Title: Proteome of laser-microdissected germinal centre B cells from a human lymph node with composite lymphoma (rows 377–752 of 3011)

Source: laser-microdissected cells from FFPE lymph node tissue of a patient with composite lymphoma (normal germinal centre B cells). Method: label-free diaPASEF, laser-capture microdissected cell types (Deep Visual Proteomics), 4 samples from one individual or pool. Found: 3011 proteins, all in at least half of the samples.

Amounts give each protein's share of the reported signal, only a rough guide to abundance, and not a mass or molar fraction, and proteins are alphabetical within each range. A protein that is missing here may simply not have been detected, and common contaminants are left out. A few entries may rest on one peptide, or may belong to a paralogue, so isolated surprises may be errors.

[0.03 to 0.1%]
3-ketoacyl-CoA thiolase, mitochondrial (ACAA2); Actin, aortic smooth muscle (ACTA2/ACTG2); Alpha-actinin-4 (ACTN4/ACTN1); Adenine phosphoribosyltransferase (APRT); B-cell receptor-associated protein 31 (BCAP31); Mitotic checkpoint protein BUB3 (BUB3); Carbonyl reductase [NADPH] 1 (CBR1); Cell cycle and apoptosis regulator protein 2 (CCAR2); Coatomer subunit alpha (COPA); Spliceosome RNA helicase DDX39B (DDX39B); 2,4-dienoyl-CoA reductase [(3E)-enoyl-CoA-producing], mitochondrial (DECR1); ATP-dependent RNA helicase DHX15 (DHX15); Elongation factor 1-beta (EEF1B2); Elongation factor 1-gamma (EEF1G); Eukaryotic translation initiation factor 5A-1 (EIF5A); Exocyst complex component 3-like protein 4 (EXOC3L4); rRNA 2'-O-methyltransferase fibrillarin (FBL); Fibronectin (FN1); Trifunctional enzyme subunit alpha, mitochondrial (HADHA); Hepatoma-derived growth factor (HDGF); Adenosine 5'-monophosphoramidase HINT1 (HINT1); Hexokinase-1 (HK1/HKDC1); Heterogeneous nuclear ribonucleoprotein U-like protein 1 (HNRNPUL1); Gamma-interferon-inducible protein 16 (IFI16); Delta(14)-sterol reductase LBR (LBR); Methionine adenosyltransferase 2 subunit beta (MAT2B); Nucleolar protein 56 (NOP56); Nuclear mitotic apparatus protein 1 (NUMA1); Nuclear transport factor 2 (NUTF2).
Poly(rC)-binding protein 2 (PCBP2); Phosphatidylinositol 5-phosphate 4-kinase type-2 alpha (PIP4K2A); Plectin (PLEC); Replication protein A 14 kDa subunit (RPA3); Large ribosomal subunit protein uL3 (RPL3); Large ribosomal subunit protein eL31 (RPL31); Large ribosomal subunit protein uL6 (RPL9); Small ribosomal subunit protein uS9 (RPS16); Small ribosomal subunit protein eS4, X isoform (RPS4X); Ribosomal protein S6 kinase beta-1 (RPS6KB1); RuvB-like 2 (RUVBL2); Spliceosome associated factor 3, U4/U6 recycling protein (SART3); SERPINE1 mRNA-binding protein 1 (SERBP1); Sorcin (SRI); Signal recognition particle 14 kDa protein (SRP14); Serine/arginine-rich splicing factor 2 (SRSF2); TATA-binding protein-associated factor 2N (TAF15); 5'-3' exoribonuclease 2 (XRN2).

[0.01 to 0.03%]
Alanine--tRNA ligase, cytoplasmic (AARS1); Very long-chain specific acyl-CoA dehydrogenase, mitochondrial (ACADVL); Acetyl-CoA acetyltransferase, mitochondrial (ACAT1); Apoptotic chromatin condensation inducer in the nucleus (ACIN1); ATP-citrate synthase (ACLY); Actin-like protein 6A (ACTL6A); Alpha-actinin-1 (ACTN1); Double-stranded RNA-specific adenosine deaminase (ADAR); Adenosine kinase (ADK); ATPase family gene 2 protein homolog B (AFG2B); AH receptor-interacting protein (AIP); Aldo-keto reductase family 1 member A1 (AKR1A1); Aldo-keto reductase family 1 member B1 (AKR1B1); Aflatoxin B1 aldehyde reductase member 2 (AKR7A2); Succinate-semialdehyde dehydrogenase, mitochondrial (ALDH5A1); THO complex subunit 4 (ALYREF); Acidic leucine-rich nuclear phosphoprotein 32 family member E (ANP32E); Annexin A1 (ANXA1); Annexin A11 (ANXA11); Annexin A4 (ANXA4); Annexin A7 (ANXA7); Apolipoprotein A-II (APOA2); ADP-ribosylation factor 3 (ARF3/ARF1).
Actin-related protein 2/3 complex subunit 1B (ARPC1B); Actin-related protein 2/3 complex subunit 2 (ARPC2); Arginyl-tRNA--protein transferase 1 (ATE1); ATP synthase F(1) complex subunit gamma, mitochondrial (ATP5F1C); ATP synthase F(1) complex subunit delta, mitochondrial (ATP5F1D); ATP synthase F(0) complex subunit e, mitochondrial (ATP5ME); ATP synthase peripheral stalk subunit d, mitochondrial (ATP5PD); Barrier-to-autointegration factor (BANF1); Brain acid soluble protein 1 (BASP1); Apoptosis regulator BAX (BAX); Bcl-2-associated transcription factor 1 (BCLAF1); Biliverdin reductase A (BLVRA); Tyrosine-protein kinase BTK (BTK); Complement component 1 Q subcomponent-binding protein, mitochondrial (C1QBP); Complement C3 (C3); Calreticulin (CALR); Calnexin (CANX); Calpain small subunit 1 (CAPNS1); Calpastatin (CAST); Carbonyl reductase [NADPH] 3 (CBR3/CBR1); Coiled-coil domain-containing protein 12 (CCDC12); T-complex protein 1 subunit epsilon (CCT5); Cell division cycle 5-like protein (CDC5L).
Cyclin-dependent kinase 14 (CDK14/CDK4/CDK2/…); CUGBP Elav-like family member 2 (CELF2); MICOS complex subunit MIC19 (CHCHD3); Chromodomain-helicase-DNA-binding protein 4 (CHD4); ATP-dependent Clp protease proteolytic subunit, mitochondrial (CLPP); Clathrin heavy chain 1 (CLTC); Calponin-3 (CNN3/CNN2); Collagen alpha-1(XIV) chain (COL14A1); Coronin-1C (CORO1C); Coronin-7 (CORO7); Cytochrome c oxidase subunit 5A, mitochondrial (COX5A); Serine/threonine-protein phosphatase CPPED1 (CPPED1); Cleavage and polyadenylation specificity factor subunit 6 (CPSF6); Carnitine O-palmitoyltransferase 1, liver isoform (CPT1A); Cystatin-B (CSTB); Cleavage stimulation factor subunit 2 (CSTF2); C-terminal-binding protein 1 (CTBP1); Cathepsin D (CTSD); CYFIP-related Rac1 interactor A (CYRIA/CYRIB); CYFIP-related Rac1 interactor B (CYRIB); DAZ-associated protein 1 (DAZAP1); m7GpppX diphosphatase (DCPS); Protein DDI1 homolog 2 (DDI2).
DDRGK domain-containing protein 1 (DDRGK1); ATP-dependent RNA helicase DDX1 (DDX1); Nucleolar RNA helicase 2 (DDX21); ATP-dependent RNA helicase DDX3X (DDX3X); Probable ATP-dependent RNA helicase DDX46 (DDX46); Protein DEK (DEK); H/ACA ribonucleoprotein complex subunit DKC1 (DKC1); DnaJ homolog subfamily C member 9 (DNAJC9); 5-hydroxymethyl-dUMP N-hydrolase (DNPH1); Dihydropyrimidinase-related protein 2 (DPYSL2); Cytoplasmic dynein 1 heavy chain 1 (DYNC1H1); Enoyl-CoA hydratase, mitochondrial (ECHS1); Enoyl-CoA delta isomerase 1, mitochondrial (ECI1); EF-hand domain-containing protein D2 (EFHD2); 116 kDa U5 small nuclear ribonucleoprotein component (EFTUD2); Eukaryotic translation initiation factor 1A, Y-chromosomal (EIF1AY/EIF1AX); Eukaryotic translation initiation factor 2 subunit 3 (EIF2S3); Eukaryotic translation initiation factor 3 subunit A (EIF3A); Eukaryotic initiation factor 4A-II (EIF4A2); Engulfment and cell motility protein 1 (ELMO1); Emerin (EMD); EMILIN-1 (EMILIN1); Bifunctional glutamate/proline--tRNA ligase (EPRS1).
Eosinophil peroxidase (EPX); ELKS/Rab6-interacting/CAST family member 1 (ERC1); S-formylglutathione hydrolase (ESD); Extended synaptotagmin-1 (ESYT1); Eukaryotic peptide chain release factor subunit 1 (ETF1); Electron transfer flavoprotein subunit alpha, mitochondrial (ETFA); Exosome complex component RRP40 (EXOSC3); Exosome complex component RRP42 (EXOSC7); Farnesyl pyrophosphate synthase (FDPS); Flap endonuclease 1 (FEN1); Fermitin family homolog 3 (FERMT3); Fumarate hydratase, mitochondrial (FH); Ferritin heavy chain (FTH1); Glucose-6-phosphate 1-dehydrogenase (G6PD); Guanylate-binding protein 2 (GBP2); ATPase GET3 (GET3); Lactoylglutathione lyase (GLO1); Glyoxalase domain-containing protein 4 (GLOD4); Glutamate dehydrogenase 1, mitochondrial (GLUD1); Aspartate aminotransferase, mitochondrial (GOT2); Glutathione peroxidase 1 (GPX1); Growth factor receptor-bound protein 2 (GRB2); Glutathione S-transferase kappa 1 (GSTK1).
Glutathione S-transferase P (GSTP1); General transcription factor II-I (GTF2I); Hydroxyacyl-coenzyme A dehydrogenase, mitochondrial (HADH); HAUS augmin-like complex subunit 3 (HAUS3); Host cell factor 1 (HCFC1); Adenosine 5'-monophosphoramidase HINT2 (HINT2); HLA class I histocompatibility antigen, A alpha chain (HLA-A); HLA class II histocompatibility antigen, DR alpha chain (HLA-DRA); HLA class II histocompatibility antigen, DRB1 beta chain (HLA-DRB1); High mobility group protein HMG-I/HMG-Y (HMGA1); Heterogeneous nuclear ribonucleoprotein A/B (HNRNPAB); Heterogeneous nuclear ribonucleoprotein H2 (HNRNPH2); Heat shock 70 kDa protein 4 (HSPA4); Intercellular adhesion molecule 3 (ICAM3); Isocitrate dehydrogenase [NADP] cytoplasmic (IDH1/IDH2); Isocitrate dehydrogenase [NADP], mitochondrial (IDH2); Isocitrate dehydrogenase [NAD] subunit alpha, mitochondrial (IDH3A); Isocitrate dehydrogenase [NAD] subunit beta, mitochondrial (IDH3B); Immunoglobulin heavy constant alpha 1 (IGHA1); Immunoglobulin heavy constant mu (IGHM); Immunoglobulin kappa variable 3-20 (IGKV3-20); Immunoglobulin lambda constant 2 (IGLC2/IGLC3); MICOS complex subunit MIC60 (IMMT).
Inosine-5'-monophosphate dehydrogenase 2 (IMPDH2); Phosphatidylinositol 3,4,5-trisphosphate 5-phosphatase 1 (INPP5D); Lysine--tRNA ligase (KARS1); Leukocyte receptor cluster member 1 (LENG1); Lon protease homolog, mitochondrial (LONP1); Leucine-rich repeat-containing protein 47 (LRRC47); U6 snRNA-associated Sm-like protein LSm8 (LSM8); Putative RNA-binding protein Luc7-like 2 (LUC7L2); Acyl-protein thioesterase 1 (LYPLA1); Acyl-protein thioesterase 2 (LYPLA2); Microtubule-associated protein RP/EB family member 1 (MAPRE1); S-adenosylmethionine synthase isoform type-2 (MAT2A); Muscleblind-like protein 1 (MBNL1); DNA replication licensing factor MCM3 (MCM3); DNA replication licensing factor MCM7 (MCM7); Methyl-CpG-binding protein 2 (MECP2); Mannosyl-oligosaccharide glucosidase (MOGS); Cytochrome c oxidase subunit 2 (MT-CO2); Metastasis-associated protein MTA2 (MTA2); Protein LYRIC (MTDH); Myb-binding protein 1A (MYBBP1A); Nucleosome assembly protein 1-like 1 (NAP1L1/NAP1L4); Nuclear cap-binding protein subunit 2 (NCBP2).
Putative neutrophil cytosol factor 1B (NCF1B/NCF1C/NCF1); Nuclear receptor coactivator 5 (NCOA5); NADH dehydrogenase [ubiquinone] 1 alpha subcomplex subunit 10, mitochondrial (NDUFA10); Nuclear factor NF-kappa-B p105 subunit (NFKB1); Protein NipSnap homolog 1 (NIPSNAP1); Protein NipSnap homolog 2 (NIPSNAP2); Nucleoside diphosphate kinase B (NME2); Glycylpeptide N-tetradecanoyltransferase 1 (NMT1); 28S rRNA (cytosine(4447)-C(5))-methyltransferase (NOP2); Nucleoplasmin-3 (NPM3); RNA cytosine C(5)-methyltransferase NSUN2 (NSUN2); Nuclear pore complex protein Nup93 (NUP93); 2'-5'-oligoadenylate synthase 3 (OAS3); 2-oxoglutarate dehydrogenase complex component E1 (OGDH); Opioid growth factor receptor (OGFR); Dynamin-like GTPase OPA1, mitochondrial (OPA1); Ubiquitin thioesterase OTUB1 (OTUB1); Protein disulfide-isomerase (P4HB); Polyadenylate-binding protein 1 (PABPC1); Platelet-activating factor acetylhydrolase IB subunit alpha1 (PAFAH1B3); Proliferating cell nuclear antigen (PCNA); Programmed cell death 6-interacting protein (PDCD6IP); Pyruvate dehydrogenase E1 component subunit alpha, somatic form, mitochondrial (PDHA1).
Protein disulfide-isomerase A6 (PDIA6); Peflin (PEF1); Phosphoribosylformylglycinamidine synthase (PFAS); 6-phosphogluconate dehydrogenase, decarboxylating (PGD); Pinin (PNN); Polyribonucleotide nucleotidyltransferase 1, mitochondrial (PNPT1); Phosphopantothenate--cysteine ligase (PPCS); Serine/threonine-protein phosphatase PP1-alpha catalytic subunit (PPP1CA); Protein phosphatase 1 regulatory subunit 12A (PPP1R12A); Nuclear inhibitor of protein phosphatase 1 (PPP1R8); Serine/threonine-protein phosphatase 2A catalytic subunit alpha isoform (PPP2CA); Peroxiredoxin-5, mitochondrial (PRDX5); cAMP-dependent protein kinase type I-alpha regulatory subunit (PRKAR1A); cAMP-dependent protein kinase type II-alpha regulatory subunit (PRKAR2A); Protein kinase C beta type (PRKCB); Pre-mRNA-processing factor 6 (PRPF6); Ribose-phosphate pyrophosphokinase 1 (PRPS1); PC4 and SFRS1-interacting protein (PSIP1); Proteasome subunit alpha type-2 (PSMA2); Proteasome subunit alpha type-3 (PSMA3); Proteasome subunit alpha type-6 (PSMA6); Proteasome subunit beta type-2 (PSMB2); Proteasome subunit beta type-9 (PSMB9).
26S proteasome regulatory subunit 4 (PSMC1); 26S proteasome regulatory subunit 6A (PSMC3); 26S proteasome non-ATPase regulatory subunit 2 (PSMD2); 26S proteasome non-ATPase regulatory subunit 5 (PSMD5); Paraspeckle component 1 (PSPC1); Tyrosine-protein phosphatase non-receptor type 1 (PTPN1); Poly(U)-binding-splicing factor PUF60 (PUF60); UV excision repair protein RAD23 homolog B (RAD23B); RNA-binding protein Raly (RALY); RNA-binding Raly-like protein (RALYL); Ran-specific GTPase-activating protein (RANBP1); Ribonucleoprotein PTB-binding 1 (RAVER1); Histone-binding protein RBBP4 (RBBP4); RNA-binding protein 3 (RBM3); RNA-binding protein 8A (RBM8A); Regulator of chromosome condensation (RCC1); Transforming protein RhoA (RHOA); Aminopeptidase B (RNPEP); Replication protein A 70 kDa DNA-binding subunit (RPA1); Large ribosomal subunit protein uL5 (RPL11); Large ribosomal subunit protein eL18 (RPL18); Large ribosomal subunit protein eL24 (RPL24); Large ribosomal subunit protein uL24 (RPL26).
Large ribosomal subunit protein eL36 (RPL36); Large ribosomal subunit protein uL4 (RPL4); Large ribosomal subunit protein uL18 (RPL5); Large ribosomal subunit protein eL8 (RPL7A); Large ribosomal subunit protein uL10 (RPLP0); Dolichyl-diphosphooligosaccharide--protein glycosyltransferase subunit 1 (RPN1); Small ribosomal subunit protein uS15 (RPS13); Small ribosomal subunit protein eS17 (RPS17); Small ribosomal subunit protein uS13 (RPS18); Small ribosomal subunit protein uS10 (RPS20); Small ribosomal subunit protein eS21 (RPS21); Small ribosomal subunit protein eS25 (RPS25); Small ribosomal subunit protein eS26 (RPS26/RPS26P11); Small ribosomal subunit protein eS1 (RPS3A); Small ribosomal subunit protein uS7 (RPS5); Small ribosomal subunit protein eS6 (RPS6); Small ribosomal subunit protein eS7 (RPS7); Ribosomal L1 domain-containing protein 1 (RSL1D1); Reticulon-4 (RTN4); RNA transcription, translation and transport factor protein (RTRAF); RuvB-like 1 (RUVBL1); SR-related and CTD-associated factor 4 (SCAF4); Vesicle-trafficking protein SEC22b (SEC22B).
Septin-2 (SEPTIN2); Septin-6 (SEPTIN6); Septin-9 (SEPTIN9); Serpin B6 (SERPINB6/SERPINB8); Serpin B9 (SERPINB9); Splicing factor 1 (SF1); Splicing factor 3A subunit 1 (SF3A1); Splicing factor 3A subunit 2 (SF3A2); Sideroflexin-1 (SFXN1); SH3 domain-binding protein 1 (SH3BP1); S-phase kinase-associated protein 1 (SKP1); SWI/SNF-related matrix-associated actin-dependent regulator of chromatin subfamily A member 5 (SMARCA5); SWI/SNF-related matrix-associated actin-dependent regulator of chromatin subfamily D member 2 (SMARCD2); WD40 repeat-containing protein SMU1 (SMU1); Synaptosomal-associated protein 23 (SNAP23); U1 small nuclear ribonucleoprotein A (SNRPA); U2 small nuclear ribonucleoprotein A' (SNRPA1); Small nuclear ribonucleoprotein Sm D1 (SNRPD1); Small nuclear ribonucleoprotein Sm D2 (SNRPD2); Small nuclear ribonucleoprotein E (SNRPE); NHP2-like protein 1 (SNU13); SNW domain-containing protein 1 (SNW1); Sorting nexin-18 (SNX18).
Sorting nexin-2 (SNX2); Sorting nexin-3 (SNX3); Sorting nexin-5 (SNX5); Protein SON (SON); Sorbitol dehydrogenase (SORD); Nuclear autoantigen Sp-100 (SP100); Spectrin alpha chain, non-erythrocytic 1 (SPTAN1); Spectrin beta chain, non-erythrocytic 1 (SPTBN1); Signal recognition particle 9 kDa protein (SRP9); Serine/arginine repetitive matrix protein 2 (SRRM2); Serrate RNA effector molecule homolog (SRRT); Serine/arginine-rich splicing factor 1 (SRSF1); Serine/arginine-rich splicing factor 10 (SRSF10); Lupus La protein (SSB); Translocon-associated protein subunit alpha (SSR1); FACT complex subunit SSRP1 (SSRP1); Serine/threonine-protein kinase 4 (STK4); Stathmin (STMN1); Small ubiquitin-related modifier 3 (SUMO3/SUMO2/SUMO4); FACT complex subunit SPT16 (SUPT16H); Switch-associated protein 70 (SWAP70); Tyrosine-protein kinase SYK (SYK); Synaptogyrin-2 (SYNGR2).
Antigen peptide transporter 1 (TAP1); Tubulin-specific chaperone A (TBCA); T-cell leukemia/lymphoma protein 1A (TCL1A); Treacle protein (TCOF1); Testin (TES); Serotransferrin (TF); Cytotoxic granule associated RNA binding protein TIA1 (TIA1/TIAL1); Thiol S-methyltransferase TMT1A (TMT1A); Tenascin (TNC); Transportin-1 (TNPO1); Toll-interacting protein (TOLLIP); EKC/KEOPS complex subunit TP53RK (TP53RK); Thioredoxin-like protein 1 (TXNL1); Splicing factor U2AF 35 kDa subunit (U2AF1); NEDD8-conjugating enzyme Ubc12 (UBE2M); Ubiquilin-4 (UBQLN4/UBQLN1); E3 UFM1-protein ligase 1 (UFL1); UDP-glucose:glycoprotein glucosyltransferase 2 (UGGT2); Cytochrome b-c1 complex subunit 1, mitochondrial (UQCRC1); Cytochrome b-c1 complex subunit 2, mitochondrial (UQCRC2); Ubiquitin carboxyl-terminal hydrolase 5 (USP5); Vesicle-associated membrane protein 8 (VAMP8); Vesicle-associated membrane protein-associated protein A (VAPA).
Valine--tRNA ligase (VARS1); Vasodilator-stimulated phosphoprotein (VASP); Vinculin (VCL); Vacuolar protein sorting-associated protein 35 (VPS35); WAS/WASL-interacting protein family member 1 (WIPF1); 14-3-3 protein epsilon (YWHAE); Zinc finger CCHC domain-containing protein 8 (ZCCHC8).